MCAM – melanoma cell adhesion molecule, Sus scrofa

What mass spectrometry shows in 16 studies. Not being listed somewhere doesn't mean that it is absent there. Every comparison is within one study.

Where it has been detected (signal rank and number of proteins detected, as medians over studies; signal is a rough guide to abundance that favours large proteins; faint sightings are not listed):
cerebrospinal fluid — #260 of 740 (1 study)
lung — #860 of 4600 (1 study)
lung upper lobe — #730 of 2900 (1 study)
lung — #900 of 4200 (2 studies, 700 to 1100)
left ventricle — #1000 of 5000 (1 study)
lung lower lobe — #830 of 3200 (1 study)
artery — #710 of 2100 (1 study)
right atrium — #1100 of 5200 (1 study)
right ventricle — #1300 of 5000 (1 study)
small intestine submucosa — #660 of 1300 (1 study)
left atrium — #1300 of 5200 (1 study)
glomerulus — #700 of 1400 (1 study)
longissimus dorsi muscle — #1500 of 5100 (1 study)
endometrium — #1600 of 5100 (1 study)
heart — #1300 of 2400 (1 study)
heart left ventricle — #1700 of 3500 (1 study)
fermented sausage (Sus scrofa with Lactococcus lactis) — #1200 of 1900 (1 study)
caudate nucleus — #2600 of 5100 (1 study)
pancreas — #3000 of 6500 (2 studies, 2400 to 3700)

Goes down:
6 months vs 0 months old, large-body Lijiang pigs [longissimus dorsi muscle of large-body Lijiang pigs]: 2.4-fold (n=3)
6 months vs 0 months old, small-body Lijiang pigs [longissimus dorsi muscle of small-body Lijiang pigs]: 2.6-fold (n=3)